ATG5, Autophagy protein 5 in Homo sapiens (entries 1 to 213 of 427)

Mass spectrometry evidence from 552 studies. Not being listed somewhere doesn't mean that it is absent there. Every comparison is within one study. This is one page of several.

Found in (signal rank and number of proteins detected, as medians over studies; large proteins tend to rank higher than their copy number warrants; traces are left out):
• NCI-H292 cells [no. 1000 of 6000 (1 study)]
• 1321N1 cells [no. 1700 of 11000 (1 study)]
• SaOS-2 cells [no. 1600 of 7000 (1 study)]
• A549-ACE2 cells (Homo sapiens with Severe acute respiratory syndrome-related coronavirus) [no. 1500 of 5700 (1 study)]
• soleus muscle [no. 1600 of 5800 (1 study)]
• memory T cells [no. 1700 of 5500 (1 study)]
• naive T cells [no. 1800 of 5400 (1 study)]
• Hep3B2.1-7 cells [no. 2000 of 6600 (1 study)]
• jejunal enteroids [no. 2000 of 6700 (1 study)]
• endothelial colony forming cells [no. 2300 of 8300 (1 study)]
• renal proximal tubular epithelial cells (Homo sapiens with BK polyomavirus) [no. 2100 of 6400 (1 study)]
• SK-MEL-28 cells [no. 2700 of 11000 (1 study)]
• CD4+ CAR-T cells [no. 1900 of 5100 (1 study)]
• renal proximal tubular epithelial cells [no. 2200 of 6400 (1 study)]
• neutrophils [no. 2000 of 5000 (1 study)]
• platelets [no. 1700 of 3800 (2 studies, 800 to 2600)]
• OVCAR-8 cells [no. 2200 of 6000 (1 study)]
• K029A cells [no. 2200 of 6300 (1 study)]
• LS180 cells [no. 2900 of 11000 (1 study)]
• H1299 cells [no. 2400 of 7300 (3 studies, 1900 to 3700)]
• OCI-Ly1 cells [no. 2500 of 7900 (1 study)]
• jejunal enterocytes [no. 2200 of 6200 (1 study)]
• H441 cells [no. 2600 of 7700 (2 studies, 2600 to 2700)]
• jejunal mucosa [no. 2400 of 6400 (1 study)]
• SNU-C5 cells (Homo sapiens with Escherichia coli) [no. 2800 of 9100 (1 study)]
• COR-L24 cells [no. 2800 of 8500 (1 study)]
• BT40 cells [no. 2000 of 4600 (1 study)]
• placenta barrier model [no. 2500 of 7000 (1 study)]
• SKOV3-IP1 cells [no. 2400 of 6300 (1 study)]
• dermal fibroblasts [no. 2300 of 5800 (4 studies, 1300 to 3200)]
• organotypic epidermis [no. 2500 of 6700 (1 study)]
• SNU-423 cells [no. 2500 of 6600 (1 study)]
• SK-MEL-2 cells [no. 2500 of 6600 (1 study)]
• microglia [no. 2600 of 7200 (1 study)]
• naive pluripotent stem cells [no. 2000 of 4300 (1 study)]
• colon cancer cells [no. 2400 of 6100 (1 study)]
• GAMG cells [no. 2600 of 7000 (2 studies, 2300 to 2900)]
• THP-1 macrophages [no. 2200 of 5200 (6 studies, 1500 to 3300)]
• stem cell-derived cerebral organoids [no. 2300 of 5600 (1 study)]
• kidney [no. 2500 of 6400 (1 study)]
• SNU-C5 cells [no. 2800 of 8000 (1 study)]
• MDA-MB-415 cells [no. 2000 of 4000 (1 study)]
• NB4 cells [no. 2000 of 3800 (1 study)]
• mesangial cells [no. 2700 of 6800 (1 study)]
• A549-ACE2 cells (Homo sapiens with Severe acute respiratory syndrome coronavirus 2) [no. 2500 of 6000 (2 studies, 1500 to 3500)]
• Ramos cells [no. 2600 of 6600 (3 studies, 2100 to 3700)]
• intestinal organoid monolayers (Homo sapiens with microbial community) [no. 2600 of 6300 (1 study)]
• LX-2 cells [no. 2800 of 7300 (2 studies, 2700 to 2800)]
• DLD-1 cells [no. 2900 of 7800 (4 studies, 2500 to 3600)]
• iPSC-derived retinal pigment epithelium [no. 2800 of 7600 (1 study)]
• U-87 MG cells [no. 2800 of 7400 (3 studies, 1100 to 2900)]
• GP2d cells [no. 2600 of 6200 (1 study)]
• T cells [no. 2100 of 4200 (2 studies, 1500 to 2700)]
• trophectoderm-like cells [no. 3100 of 8600 (1 study)]
• LM2 cells [no. 2800 of 7400 (1 study)]
• THP-1 cells (Homo sapiens with Mycobacterium marinum) [no. 1800 of 3100 (1 study)]
• AsPC-1 cells [no. 2400 of 5300 (2 studies, 2300 to 2500)]
• monocyte-derived macrophages [no. 2500 of 5700 (4 studies, 2400 to 3400)]
• testis [no. 2500 of 5700 (1 study)]
• coronary artery smooth muscle cells [no. 2200 of 4000 (1 study)]
• BT-20 cells [no. 2600 of 6000 (2 studies, 2000 to 3300)]
• A549-ACE2 cells [no. 2600 of 6000 (2 studies, 1500 to 3700)]
• colorectal cancer organoids [no. 2700 of 6400 (1 study)]
• RC-K8 cells [no. 3000 of 7800 (1 study)]
• Panc-1 cells [no. 2700 of 6200 (6 studies, 1400 to 3400)]
• iPSC-derived microglia [no. 2800 of 6700 (2 studies, 2700 to 2900)]
• Kasumi-1 cells [no. 2100 of 3600 (2 studies, 2000 to 2200)]
• HCT-15 cells [no. 2700 of 5900 (2 studies, 1900 to 3500)]
• KM12SM cells [no. 2900 of 6700 (1 study)]
• OE33 cells [no. 2100 of 3700 (1 study)]
• PSN1 cells [no. 3300 of 8900 (1 study)]
• KM12C cells [no. 2900 of 6800 (1 study)]
• SU-DIPGXIII cells [no. 1800 of 2600 (1 study)]
• NCI-H929 cells [no. 3300 of 8500 (1 study)]
• Ewing sarcoma cells [no. 3000 of 7300 (1 study)]
• bone marrow mesenchymal stromal cells [no. 2700 of 5800 (1 study)]
• internal thoracic artery endothelial cells [no. 2000 of 3000 (1 study)]
• SK-OV-3 cells [no. 2500 of 4900 (2 studies, 2400 to 2600)]
• bronchial epithelial cells [no. 2600 of 5500 (1 study)]
• sperm [no. 2500 of 5000 (3 studies, 1500 to 2800)]
• cardiac endothelial cells [no. 3300 of 8400 (1 study)]
• cholangiocytes [no. 3100 of 7500 (1 study)]
• cardiac organoids [no. 2900 of 6600 (1 study)]
• kidney tubular epithelial cells [no. 3500 of 9200 (1 study)]
• pancreatic stellate cells [no. 2400 of 4200 (1 study)]
• WM239A cells [no. 3100 of 7200 (1 study)]
• A549 cells (Homo sapiens with Simian adenovirus Y25 with Severe acute respiratory syndrome coronavirus 2) [no. 2900 of 6400 (1 study)]
• TIG-3 cells [no. 3000 of 6700 (1 study)]
• cervical squamous cell carcinoma cells [no. 2900 of 6300 (1 study)]
• HFFF-TERT fibroblasts (Homo sapiens with Human betaherpesvirus 5) [no. 3100 of 7000 (2 studies, 2100 to 4000)]
• MKL-1 cells (Homo sapiens with Merkel cell polyomavirus) [no. 2300 of 3900 (1 study)]
• Caco-2 cells [no. 3000 of 6800 (3 studies, 1800 to 4800)]
• double-positive cells [no. 2800 of 5800 (1 study)]
• premotor cortex [no. 2200 of 3700 (1 study)]
• bronchial epithelial cells (Homo sapiens with Severe acute respiratory syndrome coronavirus 2) [no. 2700 of 5400 (1 study)]
• parietal cortex [no. 2300 of 3700 (1 study)]
• HMEC-1 cells [no. 2100 of 3300 (1 study)]
• BT-474 cells [no. 2900 of 6100 (3 studies, 2500 to 3800)]
• HT-1080 cells [no. 3400 of 8200 (3 studies, 3300 to 4300)]
• THP-1 macrophages (Homo sapiens with Vaccinia virus) [no. 3200 of 7200 (1 study)]
• intestinal epithelial cell monolayers [no. 2800 of 5500 (1 study)]
• lung endothelial cells [no. 3500 of 8500 (1 study)]
• pelvis bone marrow [no. 2800 of 5500 (1 study)]
• enteroids [no. 3000 of 6300 (1 study)]
• kidney endothelial cells [no. 3500 of 8500 (1 study)]
• Huh7 cells [no. 3300 of 7600 (7 studies, 2400 to 4800)]
• synovial fibroblasts [no. 2900 of 6000 (1 study)]
• EA.hy926 cells [no. 3400 of 7900 (2 studies, 3100 to 3700)]
• skin organoid epidermis [no. 3200 of 7100 (1 study)]
• MFM223 and MDA-MB-231 cells [no. 3200 of 6900 (1 study)]
• bronchial epithelial cells (Homo sapiens with Severe acute respiratory syndrome-related coronavirus) [no. 2800 of 5400 (1 study)]
• BJ-5ta cells [no. 3100 of 6400 (1 study)]
• TEX cells [no. 3100 of 6800 (1 study)]
• PC-3 cells [no. 3200 of 6900 (7 studies, 2600 to 4600)]
• temporal lobe [no. 2400 of 3800 (1 study)]
• H4 cells [no. 2700 of 5100 (1 study)]
• HCC1937 cells [no. 2400 of 4100 (1 study)]
• glioblastoma cells [no. 3200 of 6800 (4 studies, 2400 to 3700)]
• temporal cortex [no. 2700 of 4800 (2 studies, 2400 to 2900)]
• aortic endothelial cells [no. 3600 of 8600 (1 study)]
• blood outgrowth endothelial cells [no. 3500 of 8300 (1 study)]
• A549 cells (Homo sapiens with Influenza A virus) [no. 3600 of 8600 (3 studies, 3100 to 4500)]
• HCCLM3 cells [no. 2900 of 5800 (1 study)]
• HepG2 cells [no. 3300 of 7400 (14 studies, middle half 2700 to 4200)]
• white matter [no. 3200 of 6900 (1 study)]
• fibroblasts (Homo sapiens with human cytomegalovirus) [no. 3200 of 6600 (1 study)]
• brain microvascular endothelial cells [no. 2800 of 5100 (4 studies, 2600 to 3100)]
• pancreatic islets [no. 3200 of 6900 (1 study)]
• breast [no. 3300 of 7300 (1 study)]
• MOLM-13 cells [no. 3200 of 6600 (2 studies, 2000 to 4400)]
• QH cells [no. 2300 of 3500 (1 study)]
• brain endothelial cells [no. 3600 of 8500 (1 study)]
• DAOY cells [no. 3000 of 5900 (2 studies, 2900 to 3200)]
• pericytes (Homo sapiens with Human immunodeficiency virus 1 with Severe acute respiratory syndrome coronavirus 2) [no. 3200 of 6500 (1 study)]
• U251 cells [no. 3200 of 6600 (2 studies, 2500 to 3900)]
• hippocampus [no. 2500 of 4100 (1 study)]
• HEK293 Flp-In cells [no. 3600 of 8400 (1 study)]
• dental pulp stem cells [no. 2600 of 4400 (1 study)]
• pericytes (Homo sapiens with Severe acute respiratory syndrome coronavirus 2) [no. 3200 of 6500 (1 study)]
• BeWo b30 cells [no. 2500 of 4000 (1 study)]
• lung microvascular endothelial cells [no. 2700 of 4600 (1 study)]
• HCT116 cells [no. 3200 of 6300 (21 studies, middle half 2800 to 3400)]
• liver endothelial cells [no. 3700 of 8400 (1 study)]
• HPAF-II cells [no. 2800 of 4900 (1 study)]
• CD8+ CAR-T cells [no. 3200 of 6400 (1 study)]
• peripheral blood mononuclear cells [no. 3100 of 6100 (4 studies, 2200 to 3400)]
• retinal pigment epithelium [no. 3400 of 7100 (1 study)]
• neurons [no. 3100 of 5800 (1 study)]
• induced regulatory T cells [no. 2400 of 3500 (1 study)]
• cortical organoids [no. 3200 of 6100 (1 study)]
• HLE-B3 cells [no. 2800 of 4600 (1 study)]
• activated CD4+ T cells [no. 2400 of 3400 (1 study)]
• JJN-3 cells [no. 3700 of 8400 (1 study)]
• pancreatic cancer cells [no. 3400 of 7000 (2 studies, 2800 to 4000)]
• SUM159PT cells [no. 3100 of 6000 (4 studies, 2900 to 4400)]
• urothelial tumoroids [no. 2500 of 3800 (1 study)]
• T47D cells [no. 2800 of 4800 (3 studies, 2400 to 4300)]
• colon [no. 3100 of 5800 (2 studies, 2500 to 3700)]
• NT2-D1 cells [no. 2800 of 4800 (1 study)]
• CD4+CCR6+ T cells [no. 2900 of 5000 (1 study)]
• EBC-1 cells [no. 2900 of 5000 (2 studies, 1800 to 4000)]
• skin fibroblasts [no. 2900 of 5100 (4 studies, 1600 to 5300)]
• OECM-1 cells [no. 3400 of 6700 (1 study)]
• melanoma cells [no. 3600 of 7400 (1 study)]
• HFFF2 cells (Homo sapiens with Human betaherpesvirus 5) [no. 3400 of 6800 (1 study)]
• MIA PaCa-2 cells [no. 3300 of 6400 (6 studies, 2700 to 4900)]
• THP-1 cells [no. 3200 of 6100 (10 studies, middle half 2800 to 3700)]
• HUVEC [no. 3600 of 7500 (4 studies, 2900 to 4100)]
• cerebral cortex [no. 3100 of 5600 (3 studies, 2400 to 3800)]
• iPSC-derived macrophages [no. 3000 of 5300 (3 studies, 2400 to 5200)]
• lentoid bodies [no. 3900 of 8700 (1 study)]
• keratinocytes [no. 2700 of 4100 (2 studies, 2600 to 2700)]
• THP-1 cells (Homo sapiens with Semliki Forest virus) [no. 3000 of 4900 (1 study)]
• Calu-3 cells (Homo sapiens with Severe acute respiratory syndrome coronavirus 2) [no. 3600 of 7400 (3 studies, 3600 to 4800)]
• leukemic stem/progenitor cells [no. 3700 of 7800 (1 study)]
• Flp-In T-REx 293 cells [no. 3800 of 8300 (1 study)]
• ovarian tumor [no. 3600 of 7300 (3 studies, 2500 to 4800)]
• lung [no. 4200 of 9800 (2 studies, 3800 to 4600)]
• exocrine pancreas [no. 3500 of 6700 (1 study)]
• monocyte-derived mature dendritic cells [no. 2600 of 3800 (1 study)]
• cerebral organoids [no. 3500 of 6800 (5 studies, 2700 to 4700)]
• iPSC-derived dopaminergic neurons [no. 4000 of 8800 (1 study)]
• blood neutrophils [no. 2800 of 4300 (3 studies, 2000 to 2900)]
• telencephalic organoids [no. 3300 of 5900 (1 study)]
• SW480 cells [no. 3700 of 7400 (6 studies, 2400 to 4700)]
• frontal cortex [no. 3100 of 5300 (2 studies, 2200 to 4000)]
• mobilized peripheral blood CD34+ cells [no. 3900 of 8300 (1 study)]
• K562 cells [no. 3400 of 6200 (17 studies, middle half 2400 to 3900)]
• HT-29 cells [no. 3900 of 8300 (4 studies, 3200 to 4500)]
• liver [no. 3300 of 5800 (6 studies, 2500 to 3800)]
• BE(2)-C cells [no. 3700 of 7400 (1 study)]
• thoracic aorta [no. 3600 of 6800 (1 study)]
• PNT1A cells [no. 3100 of 5300 (1 study)]
• HEK293T cells [no. 3600 of 7100 (21 studies, middle half 2700 to 3900)]
• RKO cells [no. 3500 of 6700 (2 studies, 3500 to 3600)]
• A431 cells [no. 3900 of 8000 (2 studies, 3400 to 4300)]
• RPTEC/TERT1 cells [no. 2700 of 4000 (1 study)]
• TT cells [no. 3900 of 8100 (1 study)]
• MM.1S cells [no. 3600 of 7000 (3 studies, 2600 to 3900)]
• pericytes [no. 3500 of 6500 (1 study)]
• prefrontal cortex [no. 4000 of 8500 (1 study)]
• pancreas [no. 3500 of 6300 (2 studies, 2900 to 4000)]
• medulloblastoma [no. 3700 of 7200 (1 study)]
• VCaP cells [no. 3500 of 6300 (2 studies, 2600 to 4300)]
• HFFF2 cells [no. 3600 of 6700 (1 study)]
• dermal lymphatic endothelial cells [no. 3000 of 4600 (1 study)]
• synovial membrane [no. 3600 of 7000 (1 study)]
• mammary epithelial and breast cancer cell lines [no. 2900 of 4300 (1 study)]
• GSC456 glioblastoma stem cells [no. 3700 of 7000 (1 study)]
• pleura [no. 3300 of 5500 (1 study)]
• prostate cancer organoids [no. 3700 of 7100 (1 study)]
• blastocyst [no. 3300 of 5800 (1 study)]
• heart left ventricle [no. 3600 of 6800 (2 studies, 3500 to 3800)]